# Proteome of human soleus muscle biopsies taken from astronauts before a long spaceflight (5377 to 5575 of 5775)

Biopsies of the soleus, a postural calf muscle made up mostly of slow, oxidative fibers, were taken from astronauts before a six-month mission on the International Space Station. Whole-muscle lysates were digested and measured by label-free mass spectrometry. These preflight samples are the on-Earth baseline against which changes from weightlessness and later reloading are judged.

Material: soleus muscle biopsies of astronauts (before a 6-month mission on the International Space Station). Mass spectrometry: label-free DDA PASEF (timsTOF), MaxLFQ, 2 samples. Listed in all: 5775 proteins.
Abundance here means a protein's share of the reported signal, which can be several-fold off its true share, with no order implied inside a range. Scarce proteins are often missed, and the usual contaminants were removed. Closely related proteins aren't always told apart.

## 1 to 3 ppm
- AAK1
- ABCA8
- ABCD1
- ABL2
- ACBD6
- AFG2B
- AIFM2
- ALCAM
- ANOS1
- ANTXR2
- ARMC6
- ASB11
- ATP1B3
- ATP6V1F
- ATP6V1H
- BABAM2
- BBS2
- BPTF
- BRIX1
- C3orf38
- C8G
- CALB2
- CASC3
- CCDC22
- CD276
- CDC16
- CDC23
- CERT1
- CHERP
- CNOT10
- COL12A1
- COL14A1
- COL5A1
- CORO1C
- CPM
- CTH
- CUEDC2
- DCAF13
- DOHH
- DPH1
- EFL1
- EIF4EBP2
- ELK1
- ELP3
- EMC8
- ESF1
- FAM3C
- FAR1
- FARS2
- FBLN2
- FDXR
- FIP1L1
- FKBP10
- FKBP11
- FKBP14
- FKBP9
- FMOD
- FNDC1
- FSCN1
- GATC
- GGT5
- GIPC1
- GLRX3
- GNAI1
- GTF2B
- GUCY1A1
- HABP4
- HARS2
- HECTD4
- HOMER2
- IFIT5
- IGF2BP2
- IK
- INTS10
- IRS2
- ITPR2
- IVL
- KLHDC4
- L3HYPDH
- LAMP2
- LIMS1
- LIN7C
- LMAN2
- LSM12
- MAN2B1
- MAOA
- MARS2
- MCFD2
- MRPL13
- MRPL38
- MRPL42
- MRPL45
- MRPS28
- MTMR14
- MTMR6
- MYG1
- MYO9A
- NAB2
- NDUFAF1
- NHLRC1
- NKTR
- NOL9
- NOP2
- NSD2
- NUDCD2
- OBI1
- PAK1
- PCNA
- PDCD10
- PHKA2
- PIGT
- PLA2G4B/JMJD7
- PLXNA1
- PPCS
- PPIB
- PPP2R1B
- PPP3CC
- PRIM1
- PRP4K
- PRPF19
- PRPH
- PRXL2B
- PTPN14
- PTPRA
- PTRH2
- PURA
- RAB24
- RALGAPB
- RASA1
- RASA4/RASA4B
- RBBP4
- REXO2
- RGL2
- RICTOR
- RILPL1
- RNASET2
- RNF113A
- RPL4
- RPS10-NUDT3
- SAMD4B
- SCAF8
- SDF4
- SEC13
- SEC23IP
- SF3A3
- SFXN2
- SLC44A1
- SMC6
- SMYD5
- SNRPC
- SNU13
- SOS1
- SSH1
- SSRP1
- SSU72
- SYAP1
- TAF7
- TBCD
- TCF25
- TENM3
- TGFBI
- THEM6
- THUMPD3
- THY1
- TINAGL1
- TMEM160
- TMEM222
- TMEM245
- TNC
- TNFRSF10D
- TPRG1L
- TRARG1
- TRIM5
- TRMT112
- TUBGCP2
- USP4
- VAC14
- VPS52
- WASHC2A
- WDFY1
- WDR12
- WDR46
- XYLB
- XYLT1
- ZDHHC13
- ZNF579
- ZNG1A/ZNG1C/ZNG1E
- ZNHIT6
- ZRANB2
- ZSCAN18

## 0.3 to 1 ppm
- ABCB7
- EIF2B4
- GDE1
- GPX8
- HEMK1
- INPP5A
- ITGA3
- SF1
- TXNIP